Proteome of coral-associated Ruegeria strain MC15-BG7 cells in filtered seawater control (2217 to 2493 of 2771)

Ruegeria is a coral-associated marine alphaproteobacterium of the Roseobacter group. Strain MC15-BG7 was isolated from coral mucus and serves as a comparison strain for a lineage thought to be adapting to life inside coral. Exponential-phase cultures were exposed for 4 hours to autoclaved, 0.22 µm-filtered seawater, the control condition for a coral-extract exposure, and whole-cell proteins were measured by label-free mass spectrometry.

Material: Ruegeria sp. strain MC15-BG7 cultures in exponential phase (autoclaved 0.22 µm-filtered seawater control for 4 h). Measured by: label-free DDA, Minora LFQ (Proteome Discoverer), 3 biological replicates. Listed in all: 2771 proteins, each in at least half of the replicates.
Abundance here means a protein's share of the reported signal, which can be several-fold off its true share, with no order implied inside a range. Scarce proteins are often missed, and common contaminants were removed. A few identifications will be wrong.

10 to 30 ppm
Gene or accession,Protein
A5_00072,Ubiquinone biosynthesis O-methyltransferase
A5_00088,Arabinose 5-phosphate isomerase KdsD
A5_00133,3-isopropylmalate dehydratase large subunit
A5_00150,HTH-type transcriptional regulator SutR
A5_00273,Periplasmic nitrate reductase
A5_00276,"Periplasmic nitrate reductase, electron transfer subunit"
A5_00337,hypothetical protein
A5_00404,hypothetical protein
A5_00556,Inosose dehydratase
A5_00587,Peroxide stress resistance protein YaaA
A5_00601,Pantothenate synthetase
A5_00682,tRNA pseudouridine synthase B
A5_00692,Bifunctional purine biosynthesis protein PurH
A5_00700,Deoxyribose-phosphate aldolase
A5_00802,hypothetical protein
A5_00816,2-amino-5-chloromuconic acid deaminase
A5_00881,Elongation factor G
A5_01057,sn-glycerol-3-phosphate-binding periplasmic protein UgpB
A5_01096,Inner membrane protein YibH
A5_01154,hypothetical protein
A5_01216,hypothetical protein
A5_01282,
A5_01301,hypothetical protein
A5_01308,hypothetical protein
A5_01338,HTH-type transcriptional regulator RafR
A5_01505,putative chaperone CsaA
A5_01537,hypothetical protein
A5_01538,Phosphomannomutase/phosphoglucomutase
A5_01544,hypothetical protein
A5_01572,D-glycerate 2-kinase
A5_01624,HTH-type transcriptional regulator BetI
A5_01625,Choline-sulfatase
A5_01636,hypothetical protein
A5_01685,hypothetical protein
A5_01690,"UDP-N-acetylmuramoyl-L-alanyl-D-glutamate--2,6-diaminopimelate ligase"
A5_01743,hypothetical protein
A5_01757,3-methylmercaptopropionyl-CoA dehydrogenase
A5_01795,Precorrin-8X methylmutase
A5_01836,DNA topoisomerase 4 subunit B
A5_01877,Octopine permease ATP-binding protein P
A5_01890,hypothetical protein
A5_01940,hypothetical protein
A5_01961,RNA polymerase-associated protein RapA
A5_01996,hypothetical protein
A5_02099,hypothetical protein
A5_02143,hypothetical protein
A5_02165,Molybdenum cofactor insertion chaperone PaoD
A5_02212,Putative glutamate--cysteine ligase 2
A5_02226,hypothetical protein
A5_02257,Fructose-bisphosphate aldolase class 1
A5_02293,DNA ligase
A5_02302,Methylenetetrahydrofolate--tRNA-(uracil-5-)-methyltransferase TrmFO
A5_02345,Gamma-glutamyl phosphate reductase
A5_02477,Methionine synthase
A5_02481,Ribonuclease D
A5_02527,hypothetical protein
A5_02594,Agmatinase
A5_02595,Hippurate hydrolase
A5_02671,Acetolactate synthase isozyme 3 large subunit
A5_02703,Phosphoglycerate kinase
A5_02756,hypothetical protein
A5_02792,hypothetical protein
A5_02802,hypothetical protein
A5_02806,hypothetical protein
A5_02807,Putative pre-16S rRNA nuclease
A5_03167,hypothetical protein
A5_03192,hypothetical protein
A5_03209,Methylmalonyl-CoA carboxyltransferase 12S subunit
A5_03220,"GTP 3',8-cyclase"
A5_03309,hypothetical protein
A5_03317,Short-chain-enoyl-CoA hydratase
A5_03386,hypothetical protein
A5_03401,Isoleucine--tRNA ligase
A5_03433,Tryptophan synthase alpha chain
A5_03498,Ribulose-phosphate 3-epimerase
A5_03507,"1,2-epoxyphenylacetyl-CoA isomerase"
A5_03517,"1,2-phenylacetyl-CoA epoxidase, subunit A"
A5_03535,Oxygen-dependent coproporphyrinogen-III oxidase
A5_03569,D-alanyl-D-alanine carboxypeptidase DacB
A5_03608,hypothetical protein
A5_03637,Crotonyl-CoA carboxylase/reductase
A5_03650,Mesaconyl-CoA hydratase
A5_03669,hypothetical protein
A5_03689,Octaprenyl diphosphate synthase
A5_03732,hypothetical protein
A5_03744,Glutamate--cysteine ligase EgtA
A5_04021,Alpha-D-ribose 1-methylphosphonate 5-phosphate C-P lyase
A5_04075,UTP--glucose-1-phosphate uridylyltransferase
A5_04125,Glutathione import ATP-binding protein GsiA
A5_04203,HTH-type transcriptional regulator FarR
B4_00041,hypothetical protein
B4_00045,hypothetical protein
B4_00076,Glutathione hydrolase-like YwrD proenzyme
B4_00111,Sulfite dehydrogenase subunit A
B4_00114,Phosphate acetyltransferase
B4_00141,hypothetical protein
B4_00164,L-lactate dehydrogenase
B4_00213,50S ribosomal protein L30
B4_00415,hypothetical protein
B4_00421,Ribose import ATP-binding protein RbsA
B4_00432,Histidine--tRNA ligase
B4_00434,ATP phosphoribosyltransferase
B4_00558,sn-glycerol-3-phosphate-binding periplasmic protein UgpB
B4_00614,hypothetical protein
B4_00649,ATP synthase subunit beta
B4_00661,hypothetical protein
B4_00669,Alpha-D-ribose 1-methylphosphonate 5-triphosphate diphosphatase
B4_00717,Beta-barrel assembly-enhancing protease
B4_00836,Cell division protein ZapE
B4_00893,hypothetical protein
B4_00932,"CDP-glucose 4,6-dehydratase"
B4_00956,hypothetical protein
B4_01088,1-(5-phosphoribosyl)-5-[(5- phosphoribosylamino)methylideneamino] imidazole-4-carboxamide isomerase
B4_01113,UDP-N-acetylmuramoylalanine--D-glutamate ligase
B4_01141,50S ribosomal protein L17
B4_01156,3-oxoacyl-[acyl-carrier-protein] reductase FabG
B4_01279,hypothetical protein
B4_01367,Glutathione transport system permease protein GsiC
B4_01389,hypothetical protein
B4_01414,Acetyl-coenzyme A synthetase
B4_01465,putative metal-dependent hydrolase YcfH
B4_01636,Phosphoglucosamine mutase
B4_01663,hypothetical protein
B4_01773,Single-stranded DNA-binding protein
B4_01853,C4-dicarboxylate-binding periplasmic protein DctP
B4_01854,C4-dicarboxylate TRAP transporter small permease protein DctQ
B4_01891,Transketolase
B4_01936,hypothetical protein
B4_01950,Dimethylsulfonioproprionate demethylase DmdA
B4_01953,Isoprenyl transferase
B4_01962,3-hydroxyacyl-[acyl-carrier-protein] dehydratase FabZ
B4_02091,Polyphosphate:AMP phosphotransferase
B4_02181,Hydroxyacylglutathione hydrolase
B4_02201,hypothetical protein
B4_02219,Acyl-homoserine lactone acylase QuiP
B4_02309,LPS-assembly protein LptD
B4_02310,Chaperone SurA
B4_02368,Phosphate acyltransferase
B4_02386,Exodeoxyribonuclease
B4_02439,S-adenosylmethionine:tRNA ribosyltransferase-isomerase
B4_02540,Serine--tRNA ligase
B4_02545,hypothetical protein
B4_02585,"Precorrin-6Y C(5,15)-methyltransferase [decarboxylating]"
B4_02624,hypothetical protein
B4_02645,hypothetical protein
B4_02671,Octopine-binding periplasmic protein
B4_02693,Beta-lactamase hydrolase-like protein
B4_02750,Valine--tRNA ligase
B4_02762,Phosphoenolpyruvate-protein phosphotransferase
B4_02805,hypothetical protein
B4_02809,hypothetical protein
B4_02939,Periplasmic alpha-galactoside-binding protein
B4_02965,putative phosphite transport system-binding protein PtxB
B4_03046,hypothetical protein
B4_03106,hypothetical protein
B4_03191,1-deoxy-D-xylulose-5-phosphate synthase
B4_03408,hypothetical protein
B4_03438,Agmatinase
B4_03440,(S)-mandelate dehydrogenase
B4_03446,Sulfopropanediol 3-dehydrogenase
B4_03467,5-dehydro-2-deoxygluconokinase
B4_03469,Fructose-bisphosphate aldolase
B4_03610,Heme-binding protein A
B4_03711,hypothetical protein
B4_03718,Glutamate--cysteine ligase EgtA
B4_03720,hypothetical protein
B4_03733,3-oxoacyl-[acyl-carrier-protein] reductase FabG
B4_03779,hypothetical protein
B4_03802,hypothetical protein
B4_03912,Succinate dehydrogenase iron-sulfur subunit
B4_03917,Ethylmalonyl-CoA mutase
B4_04015,NAD/NADP-dependent betaine aldehyde dehydrogenase
B4_04028,hypothetical protein
B4_04036,hypothetical protein
B4_04058,hypothetical protein
B4_04156,hypothetical protein
B4_04286,UTP--glucose-1-phosphate uridylyltransferase
B4_04306,Glutathione-binding protein GsiB
B4_04367,hypothetical protein
B4_04462,Photosynthetic apparatus regulatory protein RegA
B4_04528,Catalase-peroxidase
B4_04563,4-hydroxyproline 2-epimerase
B4_04627,Malonate-semialdehyde dehydrogenase
B4_04634,3-mercaptopyruvate sulfurtransferase
B4_04655,Small heat shock protein IbpA
B4_04694,Ribonuclease D
B4_04724,2-amino-3-ketobutyrate coenzyme A ligase
B4_04762,Creatinase
B4_04781,putative ABC transporter ATP-binding protein YadG
B4_04815,Glycerol kinase
B4_04846,Aminomethyltransferase
B4_04858,Inositol 2-dehydrogenase/D-chiro-inositol 3-dehydrogenase
B4_04875,hypothetical protein
B4_04889,Ribonuclease R
B4_04937,hypothetical protein
B4_05381,Ribonucleoside-diphosphate reductase subunit alpha 2
BG7_00032,hypothetical protein
BG7_00062,Regulator of sigma-E protease RseP
BG7_00099,hypothetical protein
BG7_00115,3-dehydroquinate dehydratase
BG7_00120,putative protein
BG7_00194,Ribosomal RNA large subunit methyltransferase E
BG7_00248,Glutaredoxin 4
BG7_00254,Inner membrane protein YedI
BG7_00298,hypothetical protein
BG7_00329,hypothetical protein
BG7_00378,Methionine--tRNA ligase
BG7_00397,hypothetical protein
BG7_00425,Vitamin B12 import ATP-binding protein BtuD
BG7_00541,Low-molecular weight cobalt-containing nitrile hydratase subunit beta
BG7_00547,hypothetical protein
BG7_00563,Riboflavin biosynthesis protein RibBA
BG7_00604,hypothetical protein
BG7_00663,Trifunctional nucleotide phosphoesterase protein YfkN
BG7_00751,3-hydroxy-3-isohexenylglutaryl-CoA/hydroxy-methylglutaryl-CoA lyase
BG7_00783,hypothetical protein
BG7_00791,Aminopeptidase N
BG7_00802,Aerobic cobaltochelatase subunit CobS
BG7_00808,DNA repair protein RecN
BG7_00831,UDP-N-acetylmuramoyl-tripeptide--D-alanyl-D-alanine ligase
BG7_00836,Transcriptional regulator MraZ
BG7_00866,hypothetical protein
BG7_01061,Biotin carboxyl carrier protein of acetyl-CoA carboxylase
BG7_01166,hypothetical protein
BG7_01246,Integration host factor subunit beta
BG7_01289,hypothetical protein
BG7_01295,Formyl-CoA:oxalate CoA-transferase
BG7_01305,hypothetical protein
BG7_01454,Long-chain-fatty-acid--CoA ligase
BG7_01566,Universal stress protein A
BG7_01689,hypothetical protein
BG7_01690,tRNA1(Val) (adenine(37)-N6)-methyltransferase
BG7_01736,hypothetical protein
BG7_01895,Phenylalanine-4-hydroxylase
BG7_01919,N-substituted formamide deformylase
BG7_02053,Ferrochelatase
BG7_02058,Ribosome hibernation promotion factor
BG7_02154,Protein YciI
BG7_02208,Peptide methionine sulfoxide reductase MsrA 2
BG7_02265,CTP pyrophosphohydrolase
BG7_02360,DNA polymerase I
BG7_02395,Nicotinate phosphoribosyltransferase
BG7_02417,Putative pterin-4-alpha-carbinolamine dehydratase
BG7_02441,Endonuclease III
BG7_02598,hypothetical protein
BG7_02656,Oxygen-independent coproporphyrinogen III oxidase
BG7_02668,Protein translocase subunit SecE
BG7_02722,50S ribosomal protein L17
BG7_02764,Spermidine/putrescine import ATP-binding protein PotA
BG7_02827,3-phenylpropionate-dihydrodiol/cinnamic acid-dihydrodiol dehydrogenase
BG7_02839,ATP-dependent Clp protease ATP-binding subunit ClpA
BG7_02852,Low specificity L-threonine aldolase
BG7_02868,N5-carboxyaminoimidazole ribonucleotide synthase
BG7_02902,Aspartate--tRNA ligase
BG7_02983,hypothetical protein
BG7_03196,Putative acyltransferase
BG7_03208,hypothetical protein
BG7_03243,2-(hydroxymethyl)glutarate dehydrogenase
BG7_03253,tRNA-modifying protein YgfZ
BG7_03310,Putative pre-16S rRNA nuclease
BG7_03378,hypothetical protein
BG7_03396,"Acetoin:2,6-dichlorophenolindophenol oxidoreductase subunit alpha"
BG7_03427,Acylamidase
BG7_03437,hypothetical protein
BG7_03570,hypothetical protein
BG7_03830,Sulfopropanediol 3-dehydrogenase
BG7_04029,hypothetical protein
BG7_04108,Spermidine/putrescine transport system permease protein PotB
BG7_04117,"Oligo-1,6-glucosidase 1"
BG7_04118,hypothetical protein
BG7_04142,ATP-dependent dethiobiotin synthetase BioD
BG7_04166,Cell division protein ZapE
BG7_04249,Multifunctional alkaline phosphatase superfamily protein
BG7_04427,Multicopper oxidase MmcO
ENSBTAP00000011576,"SERPINA3-7:p, Bos taurus endopin 2"

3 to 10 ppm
Gene or accession,Protein
B4_01498,Dihydroxy-acid dehydratase
B4_03760,hypothetical protein